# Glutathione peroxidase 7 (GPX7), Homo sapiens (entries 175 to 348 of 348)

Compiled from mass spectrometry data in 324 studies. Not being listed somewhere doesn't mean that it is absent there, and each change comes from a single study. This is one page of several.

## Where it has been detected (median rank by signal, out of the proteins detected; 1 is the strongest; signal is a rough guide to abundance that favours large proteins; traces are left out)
* peripheral blood mononuclear cells  #3400 of 6300 (3 studies, 2900 to 4100)
* pelvis  #3200 of 5400 (1 study)
* HepG2 cells  #3800 of 7800 (12 studies, middle half 3400 to 4600)
* HFFF2 cells  #3500 of 6700 (1 study)
* bone marrow plasma cells  #3000 of 4900 (2 studies, 2600 to 3500)
* PSN1 cells  #4100 of 8900 (1 study)
* Caco-2 cells (Homo sapiens with Severe acute respiratory syndrome coronavirus 2)  #3400 of 6100 (2 studies, 2600 to 4300)
* trophectoderm-like cells  #4100 of 8600 (1 study)
* iPSC-derived dopaminergic neurons  #4200 of 8800 (1 study)
* umbilical vein endothelial cells  #3400 of 5900 (3 studies, 2400 to 3900)
* iPSC-derived astrocytes (Homo sapiens with JC polyomavirus)  #3900 of 7600 (1 study)
* neurons  #3400 of 5800 (1 study)
* HMC3 cells  #4100 of 8100 (2 studies, 2800 to 5400)
* naive T cells  #3400 of 5400 (1 study)
* AC16 cells (Homo sapiens with Severe acute respiratory syndrome coronavirus 2)  #3000 of 4400 (1 study)
* breast  #4000 of 7300 (1 study)
* MOLM-13 cells  #4100 of 7600 (2 studies, 3500 to 4600)
* kidney tubular epithelial cells  #4500 of 9200 (1 study)
* AML blasts  #3500 of 5800 (2 studies, 2900 to 4100)
* HFFF-TERT fibroblasts (Homo sapiens with human cytomegalovirus)  #3600 of 5800 (1 study)
* HUVEC  #3800 of 6500 (3 studies, 2500 to 4700)
* fibroblasts (Homo sapiens with Murine respirovirus)  #4100 of 7300 (1 study)
* IGROV1 cells  #3400 of 5200 (1 study)
* memory T cells  #3600 of 5500 (1 study)
* NALM-6 cells  #4300 of 8100 (1 study)
* blood outgrowth endothelial cells  #4400 of 8300 (1 study)
* HFFF2 cells (Homo sapiens with Human betaherpesvirus 5)  #4000 of 6800 (1 study)
* AML cells  #3800 of 6000 (1 study)
* BLM cells  #4300 of 7700 (1 study)
* MDA-MB-231 cells  #3800 of 5900 (4 studies, 2300 to 5300)
* RCC4 cells  #3900 of 6300 (1 study)
* valve interstitial cells  #4300 of 7600 (1 study)
* MEG-01 cells  #4200 of 7300 (2 studies, 4100 to 4400)
* Hs 578T cells  #3700 of 5600 (2 studies, 3500 to 4000)
* BT-549 cells  #4200 of 7000 (1 study)
* synovial membrane  #4200 of 7000 (1 study)
* Caco-2 cells  #4300 of 7400 (1 study)
* exocrine pancreas parenchyma  #3900 of 5900 (1 study)
* tumor  #4000 of 6200 (1 study)
* PL-21 cells  #3900 of 5700 (1 study)
* CD8+ CAR-T cells  #4100 of 6400 (1 study)
* cervical squamous cell carcinoma cells  #4100 of 6300 (1 study)
* glioblastoma  #4700 of 8300 (2 studies, 4200 to 5100)
* testis  #3900 of 5700 (1 study)
* SW620 cells  #4300 of 6800 (1 study)
* DAOY cells  #4300 of 7000 (1 study)
* aortic endothelial cells  #4800 of 8600 (1 study)
* prostate cancer organoids  #4400 of 7100 (1 study)
* pancreas  #4200 of 6400 (1 study)
* OV231 cells  #4500 of 7200 (1 study)
* OCI-Ly1 cells  #4700 of 7900 (1 study)
* renal proximal tubular epithelial cells (Homo sapiens with BK polyomavirus)  #4600 of 7500 (1 study)
* renal proximal tubular epithelial cells  #4700 of 7500 (1 study)
* cholangiocytes  #4800 of 7500 (1 study)
* cultured cancer cells  #5300 of 8300 (1 study)
* 1BR3-hTERT cells  #5100 of 7400 (1 study)
* U2OS cells  #5600 of 8700 (3 studies, 5300 to 5800)
* IMR-90 cells  #5200 of 7500 (1 study)
* lymphoma cell lines  #5800 of 9100 (1 study)
* liver endothelial cells  #5600 of 8400 (1 study)
* A375 cells  #5500 of 8000 (2 studies)
* T-REx-293 cells  #6200 of 8900 (1 study)

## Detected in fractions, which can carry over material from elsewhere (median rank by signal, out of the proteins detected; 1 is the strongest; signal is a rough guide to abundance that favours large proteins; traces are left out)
* SH-SY5Y cells, plasma membrane  #630 of 4600 (1 study)
* engineered vascular tissue, ECM-enriched extract (guanidine)  #850 of 7800 (1 study)
* MDS-L cells, nucleus  #480 of 2400 (1 study)
* NB-EBC1 cells, plasma membrane  #690 of 5000 (1 study)
* NBL-S cells, plasma membrane  #830 of 4800 (1 study)
* RPMI 8226 cells, cell surface  #650 of 2900 (2 studies, 580 to 720)
* engineered vascular tissue, soluble extract  #1200 of 8100 (1 study)
* neuroblastoma xenograft, plasma membrane  #920 of 4300 (1 study)
* RS4;11 cells, cell surface  #750 of 2600 (1 study)

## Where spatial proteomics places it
* endoplasmic reticulum (UniProt gives secreted)  MRC-5 cells, fibroblasts, HFFF2 cells, SGBS adipocytes

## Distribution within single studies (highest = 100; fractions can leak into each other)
* bone cancer cell lines 100, autonomic ganglia cancer cell lines 83, haematopoietic and lymphoid cancer cell lines 49, ovary cancer cell lines 20, down to biliary tract cancer cell lines 6
* HCC1187 cells 100, BT-549 cells 45, HCC1569 cells 45, HCC1937 cells 36, down to MCF7 cells 19
* CAL-51 cells 100, MDA-MB-157 cells 45, HCC38 cells 32, HCC1143 cells 23, down to T47D cells 12
* foreskin fibroblasts 100, embryoid bodies 80, embryonic stem cells 49
* foreskin fibroblasts 100, embryonic stem cells 47, embryoid bodies 45
* RS4;11 cells cell surface 100, SUP-B15 cells cell surface 52, BEL-1 cells cell surface 31, REH cells cell surface 20, down to BV-173 cells cell surface 18
* Kasumi-1 cells 100, ME-1 cells 91, THP-1 cells 75, KG-1a cells 73, down to MV4-11 cells 3
* SK-MEL-3 cells 100, RPMI-7951 cells 52, G-361 cells 32, A375 cells 28, down to SK-MEL-1 cells 24
* NALL-1 cells 100, 697 cells 96, RCH-ACV cells 91, COG-LL-394h cells 85, down to BE-13 cells 17
* KYSE-270 cells 100, SU.86.86 cells 44, COR-L24 cells 31, TT cells 30
* iPSC-derived endothelial cells 100, induced pluripotent stem cells 16, HUVEC 14
* HuH-6 cells 100, Hep3B cells 83, Huh7 cells 47, HepG2 cells 38, down to HLE cells 1
* LPS141 cells 100, BLM cells 30
* Huh-6 cells 100, Hep3B cells 83, Huh7 cells 46, HepG2 cells 38, down to HLE cells 1
* GIN8 cells 100
* GIN8 cells membranes 100, GIN28 cells membranes 71, astrocytes membranes 69
* MOLM-16 cells 100, NOMO-1 cells 17

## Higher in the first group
* 6 Gy irradiation (48 h) vs untreated, in PBRM1 knockout cells [human 1BR3-hTERT immortalized fibroblasts]: 1.5× (n=2)
* osteogenic induction for 14 days vs growth medium (day 0), mock control cells [human ASC/TERT1 adipose-derived mesenchymal stem cells carrying an empty vector]: 39× (n=3)
* osteogenic induction for 14 days vs growth medium (day 0), control shRNA cells [human ASC/TERT1 adipose-derived mesenchymal stem cells carrying a control shRNA vector]: 22× (n=3)
* EBV infection (7 days) vs uninfected [primary B cells isolated from human peripheral blood and cultured]: 1.3× (n=3)
* chronic granulomatous disease vs healthy [purified blood neutrophil granulocytes from humans]: 1.9× (n=5)
* triple-negative breast tumor vs matched adjacent non-tumor tissue [surgically resected breast tissue from patients with triple-negative breast cancer]: 2.5× (n=9)
* development group (neonates and infants) vs children and adults [brain microvessels isolated from post-mortem human cortex]: 5.4× (n=10)
* cortical organoids (BrainPhys medium) vs undifferentiated iPSCs [10-week cortical organoids differentiated from human induced pluripotent stem cells vs human induced pluripotent stem cells (UCLiOO017-A-1 line)]: 2.3× (n=3)
* embryoid body differentiation vs undifferentiated stem cells [embryoid bodies differentiated from human H9 embryonic stem cells vs human H9 embryonic stem cells]: 1.6× (n=3)
* YRDC knockdown vs control knockdown, both in high threonine medium [human GSC456 glioblastoma stem cells]: 1.3× (n=4)
* testosterone, follistatin and myokine cocktail combined vs untreated [human embryonic stem cell-derived skeletal muscle myotubes (GENEA016 line) differentiated in culture]: 1.9× (n=3)
* follistatin vs untreated [human embryonic stem cell-derived skeletal muscle myotubes (GENEA016 line) differentiated in culture]: 1.5× (n=3)
* narciclasine (24 h) vs DMSO [human HMC3 microglial cells]: 1.6× (n=3)
* Torin2 (24 h) vs DMSO [human HMC3 microglial cells]: 1.7× (n=3)
* Ngn2-induced neurons (18 days) vs hiPSCs [human hiPSC-derived Ngn2-induced neurons vs human hiPSCs]: 6.6× (n=2)
* ATG12 knockout vs wild type [day-12 induced neurons derived from human H9 embryonic stem cells]: 1.5× (n=3)
* pro-fibrotic conditions (no bFGF, higher seeding density) vs control (bFGF) [decellularized extracellular matrix deposited by iPSC-derived cardiac fibroblasts]: 2.1× (n=3)
* day 60 vs day 5 of maturation, wild type [human iPSC-derived cardiomyocytes]: 2.3× (n=3)
* iPSC-derived endothelial cells (day 21) vs undifferentiated iPSCs [human iPSC-derived endothelial cells vs human induced pluripotent stem cells]: 6.2× (n=3)
* day 17 of differentiation vs day 0 [human induced pluripotent stem cells differentiated into keratinocytes in culture]: 2× (n=5)
* day 7 of differentiation vs day 0 iPSCs [human Ff-I01 iPSCs differentiated into hepatocyte-like cells in 2D culture]: 1.5× (n=3)
* day 9 of differentiation vs day 0 iPSCs [human Ff-I01 iPSCs differentiated into hepatocyte-like cells in 2D culture]: 1.4× (n=3)
* day 11 of differentiation vs day 0 iPSCs [human Ff-I01 iPSCs differentiated into hepatocyte-like cells in 2D culture]: 1.4× (n=3)
* day 13 of differentiation vs day 0 iPSCs [human Ff-I01 iPSCs differentiated into hepatocyte-like cells in 2D culture]: 2.3× (n=3); this study has 2 more such comparisons
* chronic BRAF-inhibitor resistant vs parental, both DMSO-treated [human K029A melanoma cells]: 2.9× (n=3)
* day 34 vs day 22 of differentiation [kidney organoids differentiated from human induced pluripotent stem cells]: 1.8× (n=3)
* hepatocellular carcinoma tumor vs adjacent non-tumor tissue [liver tissue from patients with hepatocellular carcinoma]: 4× (n=124)
* lung tumor vs normal tumor-adjacent tissue [lung tissue of non-small cell lung cancer patients]: 3.6× (n=25)
* IGF1 supplementation vs none, day 5 of differentiation [primary human myotubes differentiated in culture from skeletal muscle myoblasts in serum-free medium]: 1.8× (n=4)
* IGF1 supplementation vs none, day 9 of differentiation [primary human myotubes differentiated in culture from skeletal muscle myoblasts in serum-free medium]: 1.6× (n=4)
* day 10 vs day 1 of differentiation, without IGF1 [primary human myotubes differentiated in culture from skeletal muscle myoblasts in serum-free medium]: 1.5× (n=4)
* day 10 vs day 1 of differentiation, with IGF1 [primary human myotubes differentiated in culture from skeletal muscle myoblasts in serum-free medium]: 2.2× (n=4)
* DOT1L inhibitor plus EZH2 inhibitor vs DMSO [human OCI-Ly18 diffuse large B cell lymphoma cells]: 3.1× (n=4)
* PRLX-93936 (500 nM, 10 h) vs DMSO [human PANC-1 pancreatic cancer cells]: 1.5× (n=3)
* FT671 vs DMSO, undifferentiated [human SH-SY5Y neuroblastoma cells]: 1.7× (n=3)
* retinoic acid then retinoic acid plus TPA in 10% FBS for 6 days vs undifferentiated [human SH-SY5Y neuroblastoma cells]: 1.7× (n=3)
* retinoic acid in 3% FBS for 6 days vs undifferentiated [human SH-SY5Y neuroblastoma cells]: 1.5× (n=3)
* retinoic acid then retinoic acid plus TPA in 3% FBS for 6 days vs undifferentiated [human SH-SY5Y neuroblastoma cells]: 1.6× (n=3)
* synovial sarcoma vs undifferentiated pleomorphic sarcoma [formalin-fixed paraffin-embedded soft tissue sarcoma tumours from patients]: 1.6× (n=8)
* 8 days vs 0 min of differentiation [human pluripotent stem cells differentiating into cerebral organoids]: 2.1× (n=4)
* MVA infection (12 h) vs mock-infected (12 h) [PMA-differentiated human THP-1 macrophages]: 1.5× (n=2)
* MVA infection with cytosine arabinoside (12 h) vs mock-infected (12 h) [PMA-differentiated human THP-1 macrophages]: 1.5× (n=2)

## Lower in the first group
* EBV infection (28 days) vs uninfected [primary B cells isolated from human peripheral blood and cultured]: 1.5× (n=3)
* INCB054329 vs vehicle in DSP-corrected organoids [human pluripotent stem cell-derived cardiac organoids (DM-matured) with corrected DSP gene]: 1.7× (n=4)
* day 43 vs day 0 of differentiation [human cerebral organoids derived from stem cells]: 1.4× (n=4)
* day 70 vs day 0 of differentiation [human cerebral organoids derived from stem cells]: 1.6× (n=4)
* day 120 vs day 0 of differentiation [human cerebral organoids derived from stem cells]: 1.5× (n=4)
* cortical organoids (IDMA medium) vs undifferentiated iPSCs [10-week cortical organoids differentiated from human induced pluripotent stem cells vs human induced pluripotent stem cells (UCLiOO017-A-1 line)]: quantified only in iPSC (n=3)
* 5 µM FRB44 vs untreated [patient-derived GNS166 glioma stem cells cultured as adherent neural stem cell cultures]: 1.7× (n=4)
* 5 µM FRB56 vs untreated [patient-derived GNS166 glioma stem cells cultured as adherent neural stem cell cultures]: 1.8× (n=4)
* NUP58 hypomorphic mutant clones vs empty vector control, both early passage [human HAP1 cells]: 1.3× (n=3)
* 14 days on 2D polystyrene vs day 0 [CD34-positive hematopoietic stem cells from mobilized peripheral blood of healthy donors, expanded in vitro]: 2.3× (n=4)
* 14 days on 3D PDMS scaffolds vs day 0 [CD34-positive hematopoietic stem cells from mobilized peripheral blood of healthy donors, expanded in vitro]: 2.7× (n=4)
* HNF4A DNA-binding domain deletion vs wild type, at day 16 [immature hepatocytes (day 16 of differentiation) derived from human embryonic stem cells]: 1.6× (n=4)
* PRMT6 knockout vs none, both in JMJD5 knockout cells [human HepG2 cells]: 1.5× (n=3)
* Zika virus infection vs mock, in empty-vector control cells [human Huh7.5 hepatoma cells transduced with lentivirus]: 2.7× (n=4)
* dengue virus 2 infection vs mock, in empty-vector control cells [human Huh7.5 hepatoma cells transduced with lentivirus]: 2.2× (n=5)
* day 4 vs day 0 of neuronal differentiation [H9 human embryonic stem cells differentiating into induced neurons by NGN2 induction]: 1.7× (n=2)
* day 6 vs day 0 of neuronal differentiation [H9 human embryonic stem cells differentiating into induced neurons by NGN2 induction]: 1.9× (n=2)
* day 8 vs day 0 of neuronal differentiation [H9 human embryonic stem cells differentiating into induced neurons by NGN2 induction]: 1.4× (n=2)
* day 10 vs day 0 of neuronal differentiation [H9 human embryonic stem cells differentiating into induced neurons by NGN2 induction]: 1.5× (n=2)
* day 12 vs day 0 of neuronal differentiation [H9 human embryonic stem cells differentiating into induced neurons by NGN2 induction]: 1.6× (n=2)
* day 7 of neuronal induction vs undifferentiated iPSCs [human iPSC-derived cells carrying doxycycline-inducible NGN2, cultured feeder-free]: 1.7× (n=3)
* iPSC 201B7 vs parental dermal fibroblasts [human induced pluripotent stem cells 201B7 vs human dermal fibroblasts HDF1388 in culture]: 2.6× (n=3)
* day 7 of neuronal differentiation vs undifferentiated iPSCs [human KOLF2.1J iPSCs differentiated into neurons in culture]: 2.6× (n=5)
* day 21 of neuronal differentiation vs undifferentiated iPSCs [human KOLF2.1J iPSCs differentiated into neurons in culture]: 2.4× (n=5)
* day 28 of neuronal differentiation vs undifferentiated iPSCs [human KOLF2.1J iPSCs differentiated into neurons in culture]: 2.3× (n=5)
* erdafitinib-resistant vs parental [human JMSU1 bladder cancer cells]: 2.1× (n=3)
* PMA (96 h) vs untreated [human MO3.13 oligodendroglial cell line]: 1.7× (n=3)
* day 59 duct-like organoids vs day 13 pancreatic progenitors [pancreatic cells differentiated in vitro from human embryonic stem cell line HUES8]: 1.6× (n=3)
* day 18 vs day 0 of neuronal induction, 3D culture [human ReNcell neural stem cells differentiated into neurons]: 1.6× (n=2)
* reconditioning with whole blood vs decellularized [tissue-engineered human veins]: 1.5× (n=15)

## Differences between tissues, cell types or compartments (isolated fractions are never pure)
* primary adipocytes vs stromal vascular fraction [Homo sapiens]: 1.8× lower (n=7)
* membrane/organelle fraction vs cytosol, resting cells [Homo sapiens CD4+ T cells]: 1.8× higher (n=3)
* cultured fibroblasts vs cultured keratinocytes [Homo sapiens]: quantified only in fibroblasts (n=5)
* foreskin fibroblasts vs H9 embryonic stem cells [Homo sapiens]: 2.1× higher (n=3)
* foreskin fibroblasts vs HS980 embryonic stem cells [Homo sapiens]: 2× higher (n=3)
* hepatic stellate cells vs hepatocytes [Homo sapiens]: quantified only in Stellate cells (n=3)
* HepG2 cells vs PH5CH hepatocytes [Homo sapiens]: 6.5× higher (n=3)
* hiPS cells vs HEK293 cells, both carrying inducible KRAB-dCas9 [Homo sapiens]: quantified only in inducible CRISPRi hiPSC (n=3)
* hSYN1::dTomato+ neurons vs SOX2::EGFP+ progenitors at day 40 [Homo sapiens]: 2.3× lower (n=3)
* hSYN1::dTomato+ neurons vs SOX2::EGFP+ progenitors at day 60 [Homo sapiens]: 1.7× lower (n=3)
* hSYN1::dTomato+ neurons vs SOX2::EGFP+ progenitors at day 90 [Homo sapiens]: 1.8× lower (n=3)
* subacromial bursa vs supraspinatus tendon [Homo sapiens]: 1.8× lower (n=7)
* fibroblast-like synoviocytes vs mesenchymal stromal cells [Homo sapiens]: 2.4× lower (n=5)